Nol3 (Nucleolar protein 3), Mus musculus

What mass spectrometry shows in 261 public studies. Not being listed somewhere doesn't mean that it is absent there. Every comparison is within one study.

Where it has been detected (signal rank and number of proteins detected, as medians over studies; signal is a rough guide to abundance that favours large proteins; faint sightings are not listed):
midbrain; #480 of 5100 (1 study)
triceps brachii muscle; #340 of 2000 (1 study)
peripheral nerve; #550 of 2900 (1 study)
gastrocnemius muscle; #600 of 3100 (6 studies, 260 to 1000)
muscle stem cells; #930 of 6900 (1 study)
tibialis anterior muscle; #510 of 1900 (3 studies, 450 to 650)
skeletal muscle; #770 of 3300 (15 studies, middle half 640 to 1000)
gonadal adipose tissue; #1100 of 6400 (1 study)
dorsal root ganglion; #1200 of 7900 (3 studies, 990 to 2800)
rectus femoris muscle; #760 of 2700 (1 study)
left ventricle; #1000 of 4700 (6 studies, 780 to 1600)
soleus muscle; #790 of 2700 (7 studies, 230 to 1100)
lens fiber cells; #760 of 2300 (1 study)
right ventricle; #1100 of 4800 (4 studies, 810 to 1200)
heart left ventricle; #920 of 2900 (4 studies, 850 to 3500)
sciatic nerve; #1300 of 5500 (6 studies, 1100 to 2700)
adipose tissue; #1500 of 6500 (1 study)
brown adipose tissue; #1400 of 5200 (4 studies, 1200 to 1900)
quadriceps muscle; #1000 of 3100 (3 studies, 1000 to 1400)
heart; #1100 of 3300 (35 studies, middle half 670 to 1600)
subcutaneous white adipose tissue; #1500 of 6100 (3 studies, 1000 to 2800)
GT1-7 cells; #1200 of 3700 (1 study)
hypothalamus; #1500 of 6000 (7 studies, 1200 to 3500)
left atrium; #1500 of 5500 (1 study)
glomerulus; #1700 of 7400 (2 studies, 1700 to 1800)
heart infarct border zone; #1100 of 2900 (1 study)
retina; #1500 of 4400 (7 studies, 1200 to 3300)
dentate gyrus; #1400 of 3800 (2 studies, 1100 to 1800)
cerebral cortex; #1900 of 6300 (11 studies, middle half 1600 to 3400)
diaphragm; #1900 of 6100 (1 study)
nucleus accumbens; #1500 of 3600 (2 studies, 1100 to 1800)
brain; #1900 of 5400 (35 studies, middle half 1500 to 2800)
hippocampus; #1800 of 4800 (31 studies, middle half 1500 to 2500)
corpus callosum; #1900 of 5100 (2 studies, 1100 to 2700)
striatum; #2000 of 5400 (8 studies, middle half 1800 to 2700)
cortex; #1800 of 4200 (3 studies, 660 to 2200)
epididymal white adipose tissue; #2200 of 6700 (2 studies, 2100 to 2400)
medial prefrontal cortex; #1400 of 2400 (1 study)
spinal cord; #1700 of 3500 (3 studies, 1400 to 2800)
lung; #2300 of 6500 (10 studies, middle half 2000 to 2500)
lens; #1600 of 3100 (2 studies, 1400 to 1900)
muscle; #1800 of 3500 (2 studies, 1400 to 2100)
pancreatic islets; #2500 of 7200 (4 studies, 2100 to 3500)
C2C12 myotubes; #1800 of 3700 (4 studies, 950 to 3400)
thalamus; #2800 of 8800 (1 study)
large intestine; #2600 of 7300 (1 study)
calvarial osteoblasts; #2200 of 4800 (1 study)
right atrium; #2300 of 5500 (2 studies, 1300 to 3300)
cardiomyocytes; #2400 of 5800 (2 studies, 1400 to 3400)
stomach; #2800 of 7400 (2 studies, 2300 to 3200)
olfactory bulb; #2300 of 5200 (2 studies, 2000 to 2700)
lung tumor; #2400 of 5000 (2 studies, 2200 to 2600)
hippocampal CA pyramidal cell layer; #2200 of 3800 (1 study)
primary myoblasts; #2800 of 6000 (1 study)
ventral tegmental area; #2100 of 3200 (1 study)
hippocampal neurons; #3400 of 8000 (1 study)
gonadal white adipocytes; #3400 of 7600 (1 study)
cerebellum; #2900 of 5500 (5 studies, 430 to 3300)
kidney; #3200 of 6600 (7 studies, 2000 to 5900)
prefrontal cortex; #3300 of 6300 (2 studies, 3000 to 3700)
spinal cord stem cell cultures; #3700 of 7700 (1 study)
brain endothelial cells; #2800 of 4300 (1 study)
spleen; #4000 of 8400 (2 studies, 2300 to 5800)
forebrain; #3100 of 4700 (2 studies, 1200 to 4900)
astrocytes; #3800 of 6800 (2 studies, 2700 to 4800)
bone marrow; #3900 of 6200 (1 study)
intestine; #4500 of 8000 (1 study)
cortical neurons; #4000 of 5900 (2 studies, 2200 to 5700)
embryonic fibroblasts; #5000 of 8800 (3 studies, 4700 to 5700)
hepatoma cells; #5000 of 8600 (1 study)
kidney tubules; #4400 of 6600 (1 study)
colon; #5200 of 8800 (3 studies, 5000 to 6600)
pancreas; #4800 of 7400 (2 studies, 4300 to 5300)
mast cells; #4600 of 6600 (1 study)
fibroblasts; #5000 of 7900 (1 study)
mammary xenograft tumor (Homo sapiens with Mus musculus); #5500 of 8100 (1 study)
kidney glomerulus; #6100 of 8800 (1 study)
glomeruli; #6700 of 9700 (1 study)

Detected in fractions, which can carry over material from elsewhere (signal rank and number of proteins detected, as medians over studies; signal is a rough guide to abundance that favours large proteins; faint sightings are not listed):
triceps brachii muscle, soluble fraction; #180 of 720 (1 study)
skeletal muscle, soluble fraction; #690 of 3100 (1 study)
hippocampus, synaptosomes; #1200 of 5000 (1 study)
heart, membranes; #1400 of 4900 (1 study)
cerebral cortex, cytosol; #1900 of 8200 (1 study)
hippocampus, cytosol; #2000 of 7800 (1 study)

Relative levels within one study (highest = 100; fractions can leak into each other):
left ventricle 100, right ventricle 85, right atrium 65, left atrium 49
brain 100, kidney 36, liver 12
skeletal muscle 100, heart 67, subcutaneous white adipose tissue 26, gonadal adipose tissue 25, down to bone marrow 5
sciatic nerve 100, dorsal root ganglion 99, dorsal spinal cord 26, paw skin 10

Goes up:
brain of C57BL/6J mice | 4 weeks vs 1 week of age | 4.2-fold (n=9)
activated CD8+ T cells isolated from spleen and lymph nodes of mice | D-alpha-hydroxybutyrate vs control | quantified only in DAHB (n=3)
ultrapure mitochondria isolated from hearts of 17-week-old mice | Ssbp1 knockout vs control | 1.8-fold (n=5)
heart tissue of mice | heterozygous Chchd10 mutant knock-in vs wild type | 1.5-fold (n=4)
inguinal white adipose tissue of adult male C57BL/6J mice | high-fat diet-induced obesity vs chow-fed control | 3-fold (n=5)
kidney of C57BL/6J mice | 4 weeks vs 1 week of age | quantified only in 4 weeks (n=10)
whole lenses of postnatal day 1 C57BL/6J mice vs whole lenses of embryonic day 15.5 C57BL/6J mice | postnatal day 1 vs embryonic day 15.5, wild type | 1.5-fold (n=3)
whole lenses of postnatal day 30 C57BL/6J mice vs whole lenses of postnatal day 1 C57BL/6J mice | postnatal day 30 vs postnatal day 1, wild type | 1.7-fold (n=3)
livers of adult female mice after 24 h fasting | hepatocyte Tsc1 knockout vs wild type | 1.4-fold (n=4)
livers of adult female mice after 24 h fasting | hepatocyte Tsc1 knockout with RagA GTP vs wild type | 3.1-fold (n=4)
cytoplasmic fraction of livers from 3-month-old C57BL/6 mice | hepatocyte-specific Atg7 knockout vs control | 5.2-fold
liver of adult male CD2F1 mice | C26 tumour-bearing cachexia vs PBS control, both vehicle-treated | quantified only in cachexia vehicle (n=4)
liver of mice | high-fat diet vs normal chow diet | 1.7-fold (n=8)
pancreatic islets of female mice | beta-cell Vps41 knockout vs floxed control | 3.2-fold (n=3)
proximal colon of mice | treated vs untreated | 1.5-fold (n=8)
retinas of young adult C57BL/6J mice raised in the dark until P28 then in cyclic light | rd10 retinal degeneration vs wild type | 1.6-fold (n=6)
sciatic nerve of C57BL/6J mice | 14-week-old vs 4-week-old females | 1.7-fold (n=3)
back skin of adult mice | anti-IL-17RA antibody vs vehicle gel, both with imiquimod | 1.7-fold (n=6)
spleen of C57BL/6J mice | 4 weeks vs 1 week of age | 5.4-fold (n=10)
subcutaneous white adipose tissue of male C57BL/6J mice | cold (5 °C) vs thermoneutral (30 °C), 3 weeks | 1.6-fold (n=5)

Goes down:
primary hepatocytes isolated from liver of adult male C57BL/6NTac mice and 2D-cultured vs liver of adult male C57BL/6NTac mice | 24 h 2D culture of primary hepatocytes vs whole liver | quantified only in Liver (n=8)
retina of Oat mutant mouse line | Oat knockout vs heterozygous | 1.8-fold (n=4)
right ventricle of mice | Pkp2 conditional knockout vs control | 1.4-fold (n=5)
sorted male germ cells from mouse testis | zygotene vs leptotene spermatocytes | 2.1-fold (n=3)

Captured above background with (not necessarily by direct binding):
streptavidin pull-downs from medial forebrain bundle of adult mice with APEX2 expressed in dopaminergic neurons | APEX2 labeling vs APEX2-negative control | 4.8-fold (n=4)
pull-downs with biotinylated peptides from sciatic nerve axoplasm of mice | R3 peptide pull-down vs A3 control peptide pull-down | quantified only in R3 peptide (n=3)
streptavidin pull-downs from striatum of adult mice with APEX2 expressed in dopaminergic neurons | APEX2 labeling vs APEX2-negative control | quantified only in Str APEX2 (n=4)
streptavidin pull-downs of APEX2-biotinylated proteins from the striatum of adult mice with Anxa1-Cre-targeted dopamine axons | Anxa1-Cre APEX2 pull-down vs Cre-negative control, Lrrk2 G2019S vehicle | quantified only in G2019S vehicle (n=3)
streptavidin pull-downs of APEX2-biotinylated proteins from the substantia nigra pars compacta of adult mice with Anxa1-Cre-targeted dopamine neurons | Anxa1-Cre APEX2 pull-down vs Cre-negative control, Lrrk2 G2019S vehicle | quantified only in G2019S vehicle (n=3)
streptavidin pull-downs from ventral midbrain of adult mice with APEX2 expressed in dopaminergic neurons | APEX2 labeling vs APEX2-negative control | quantified only in VM APEX2 (n=4)

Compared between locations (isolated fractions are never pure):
Mus musculus | isolated brain endothelial cells vs full brain tissue | 57-fold lower (n=4)
Mus musculus | dorsal spinal cord vs dorsal root ganglia | 3.7-fold lower (n=6)
Mus musculus | kidney vs brain | 2.9-fold lower (n=2)
Mus musculus nuclear extract | kidney vs liver, ZT4 | quantified only in Kidney ZT4 (n=3)
Mus musculus nuclear extract | kidney vs liver, ZT7 | quantified only in Kidney ZT7 (n=3)
heart tissue of mice | left atrium vs left ventricle | 2-fold lower (n=3)
Mus musculus | liver vs brain | 8.1-fold lower (n=2)
Mus musculus nuclear extract | lung vs liver, ZT7 | quantified only in Lung ZT7 (n=3)